TG 10:0_16:0_18:1

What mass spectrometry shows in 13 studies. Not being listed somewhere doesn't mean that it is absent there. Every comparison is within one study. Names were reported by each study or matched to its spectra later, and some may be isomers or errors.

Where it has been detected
• liver (Mus musculus)	3 studies
• right ventricle (Ovis aries)	2 studies
• blood plasma (Homo sapiens)	1 study
• adrenal gland (Mus musculus)	1 study
• brown adipose tissue (Mus musculus)	1 study
• kidney (Mus musculus)	1 study
• small intestine (Mus musculus)	1 study
• testis (Mus musculus)	1 study
• white adipose tissue (Mus musculus)	1 study
• adipose tissue (Mus musculus)	1 study
• inguinal adipose tissue (Mus musculus)	1 study
• perigonadal adipose tissue (Mus musculus)	1 study
• lung (Mus musculus)	1 study
• bone marrow myeloid cells (Mus musculus)	1 study
• liver tumor (Mus musculus)	1 study
• perigonadal white adipose tissue (Mus musculus)	1 study
• brain (Mus musculus)	1 study
• blood serum (Rattus norvegicus)	1 study
• gastrocnemius muscle (Rattus norvegicus)	1 study
• kidney (Rattus norvegicus)	1 study
• lung (Rattus norvegicus)	1 study
• liver (Rattus norvegicus)	1 study

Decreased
• repeated closed-head impacts vs sham, 4 h after — serum of adult male and female Sprague-Dawley rats — 2× (n=11)
• adipocyte-specific HSL knockout vs control — perigonadal white adipose tissue of adult mice — 1.8× (n=4)